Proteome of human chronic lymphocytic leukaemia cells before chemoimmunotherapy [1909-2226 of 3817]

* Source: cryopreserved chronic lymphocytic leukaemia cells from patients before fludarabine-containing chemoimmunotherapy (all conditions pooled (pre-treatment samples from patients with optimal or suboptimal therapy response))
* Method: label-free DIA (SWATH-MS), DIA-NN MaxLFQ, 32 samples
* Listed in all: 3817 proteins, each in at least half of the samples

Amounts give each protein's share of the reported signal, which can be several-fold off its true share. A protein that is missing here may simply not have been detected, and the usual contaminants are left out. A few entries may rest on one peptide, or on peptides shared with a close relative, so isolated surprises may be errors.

Rank,Gene,Amount (ppm)
1909,RTF1,68
1910,HSPA14,68
1911,ATXN10,68
1912,EMC1,68
1913,NUP54,68
1914,PIK3AP1,68
1915,ZC3H14,68
1916,RFTN1,68
1917,KPNA6,68
1918,MRPS28,68
1919,FRG1,67
1920,BCAS2,67
1921,ELOB,67
1922,DERPC,67
1923,ILK,67
1924,WDR44,67
1925,THOC7,67
1926,SYNE3,67
1927,GYS1,67
1928,OSBPL9,67
1929,ASH2L,67
1930,LRRC40,67
1931,APIP,67
1932,ZYX,67
1933,ZFR,67
1934,PCCA,67
1935,BRCC3,67
1936,PPP4R3A,67
1937,COQ5,67
1938,RAB1A,67
1939,PCF11,67
1940,IGBP1,67
1941,RELA,67
1942,DUSP23,67
1943,AP2M1,67
1944,ATP13A1,67
1945,PAK1,67
1946,LETMD1,67
1947,CAPRIN1,67
1948,TPP1,67
1949,ABAT,67
1950,CBX5,66
1951,PLEKHM1,66
1952,NUP62,66
1953,DGLUCY,66
1954,ERAP2,66
1955,DNAJC19,66
1956,KRI1,66
1957,ISY1,66
1958,DGUOK,66
1959,CA2,66
1960,POFUT1,66
1961,ATRX,66
1962,SART1,66
1963,BOP1,66
1964,SMAD2,66
1965,TANK,66
1966,RSRC2,66
1967,PBDC1,66
1968,NOL7,66
1969,FOXK1,66
1970,PTRHD1,66
1971,PURB,65
1972,WDR70,65
1973,AP2B1,65
1974,ATP6V0A1,65
1975,KIF5B,65
1976,PPID,65
1977,RHOT2,65
1978,CTNNBL1,65
1979,RABEP1,65
1980,RBM42,65
1981,VPS16,65
1982,HMBS,65
1983,ARFIP1,65
1984,TTLL12,64
1985,PLGRKT,64
1986,STK26,64
1987,NCSTN,64
1988,RPL34,64
1989,NSMCE1,64
1990,TRIM21,64
1991,CYB5R1,64
1992,PTDSS1,64
1993,RABEP2,64
1994,PRKD2,64
1995,IRF4,64
1996,MYCBP,64
1997,SMN1,64
1998,QTRT2,64
1999,UVRAG,64
2000,BORCS6,64
2001,TRIM25,64
2002,HAT1,64
2003,RPS12,64
2004,MIF,64
2005,INTS8,64
2006,TBL3,64
2007,DRAM2,64
2008,ECPAS,63
2009,RPS20,63
2010,DYNLRB1,63
2011,TBC1D1,63
2012,EPS15L1,63
2013,GET4,63
2014,PITPNA,63
2015,PAPSS1,63
2016,HDDC2,63
2017,MAVS,63
2018,MGMT,63
2019,THBS1,63
2020,STAT3,63
2021,CIAPIN1,63
2022,RPRD2,63
2023,VBP1,63
2024,CDKN2AIP,63
2025,CDC40,63
2026,SRPRA,63
2027,ATP5F1D,63
2028,ACAP2,63
2029,USP3,62
2030,INTS1,62
2031,DERL1,62
2032,RPTOR,62
2033,UTP4,62
2034,NUDCD2,62
2035,DRG2,62
2036,SMIM20,62
2037,GFPT1,62
2038,HDHD5,62
2039,TRAPPC6B,62
2040,TMEM263,62
2041,AP2A2,62
2042,PRDX4,62
2043,GATAD2B,62
2044,GGPS1,62
2045,WDR3,62
2046,UBE2V2,62
2047,SLC2A1,62
2048,NT5C,62
2049,RIGI,62
2050,LEMD2,61
2051,NSDHL,61
2052,VWA8,61
2053,ADRM1,61
2054,HTT,61
2055,TGFBRAP1,61
2056,DNAJC13,61
2057,UBL4A,61
2058,NAPG,61
2059,DDX27,61
2060,ACOT8,61
2061,EXOC4,61
2062,TRADD,61
2063,MMTAG2,61
2064,EIF3K,61
2065,RPL36,61
2066,BLOC1S3,61
2067,RAB3GAP1,61
2068,CIAO2A,61
2069,SASH3,61
2070,ERO1A,61
2071,CNP,60
2072,HDDC3,60
2073,PPP1R21,60
2074,SYTL1,60
2075,EXOSC1,60
2076,G3BP2,60
2077,NCF4,60
2078,CKAP5,60
2079,COPG2,60
2080,YKT6,60
2081,MRPS27,60
2082,CPT1A,60
2083,KGD4,60
2084,RABGEF1,60
2085,FGD2,60
2086,TIMM50,60
2087,NUCB1,60
2088,CYP20A1,60
2089,EBP,60
2090,NFYA,60
2091,DNAJA2,60
2092,VAMP7,60
2093,OSBPL8,59
2094,MT-ND5,59
2095,TUBGCP2,59
2096,TP53BP1,59
2097,UBASH3B,59
2098,NPEPL1,59
2099,CLYBL,59
2100,GON7,59
2101,TIMM44,59
2102,PPP3CB,59
2103,STAP1,59
2104,STAT2,59
2105,DEF6,59
2106,IKBKG,59
2107,PIP4K2A,59
2108,CDK14,59
2109,MTX2,59
2110,NR2C2AP,59
2111,TMX3,59
2112,H6PD,59
2113,PIK3C3,59
2114,MTCH2,59
2115,NCBP3,59
2116,AKAP8L,59
2117,SEC62,59
2118,FGFR1OP2,59
2119,MRS2,59
2120,MAP2K4,58
2121,ERLIN2,58
2122,MCM6,58
2123,GP1BB,58
2124,BAG6,58
2125,SLC3A2,58
2126,INTS11,58
2127,ISOC1,58
2128,OXA1L,58
2129,NDRG3,58
2130,ACAP1,58
2131,NT5C3A,58
2132,SLAMF6,58
2133,SGPP1,58
2134,EPS15,58
2135,BLOC1S1,58
2136,SRPRB,58
2137,POLR2F,58
2138,SP110,58
2139,VPS11,58
2140,ITSN2,58
2141,MRI1,58
2142,TRAPPC5,58
2143,TRRAP,58
2144,NLE1,58
2145,ASMTL,58
2146,NDUFA6,58
2147,VAPB,58
2148,QNG1,58
2149,OXSM,58
2150,GTF2E1,57
2151,POGLUT1,57
2152,UCHL3,57
2153,PSMD7,57
2154,ZAP70,57
2155,STK24,57
2156,LPCAT1,57
2157,MICAL1,57
2158,LNPK,57
2159,SKIC2,57
2160,PEX11B,57
2161,SYNE2,57
2162,CBX3,57
2163,TBC1D17,57
2164,CCDC50,57
2165,MIDEAS,57
2166,AGO1,57
2167,MMS19,57
2168,RPL18A,56
2169,GNL3,56
2170,FAHD2A,56
2171,XAB2,56
2172,EFL1,56
2173,CSDE1,56
2174,PAXBP1,56
2175,EIF2S2,56
2176,TMED1,56
2177,ATP6AP1,56
2178,NR2C2,56
2179,KTN1,56
2180,RASA1,56
2181,ABHD11,56
2182,PFDN4,56
2183,MAP2,56
2184,TRIM22,56
2185,FAF2,56
2186,CARMIL1,56
2187,ACBD3,56
2188,COQ3,56
2189,THEM6,56
2190,LACTB2,56
2191,LMF2,56
2192,ZNF706,56
2193,GNPDA2,56
2194,PAPOLA,56
2195,PRKAR1A,56
2196,MTSS1,56
2197,RFX5,56
2198,PAF1,56
2199,STRN3,56
2200,NDUFAF3,56
2201,PITHD1,55
2202,HDGF,55
2203,RRAS2,55
2204,CNOT2,55
2205,IDE,55
2206,UBA5,55
2207,KIF2A,55
2208,ASL,55
2209,MTX1,55
2210,SRSF10,55
2211,TOM1,55
2212,SHPK,55
2213,POLR2G,55
2214,MLYCD,55
2215,GOLPH3,55
2216,NOSIP,55
2217,BAZ1B,55
2218,SMS,55
2219,PTPN23,55
2220,EIF2B1,55
2221,VTN,55
2222,B4GALT1,55
2223,VPS4A,55
2224,ANKRD13A,54
2225,STXBP3,54
2226,WTAP,54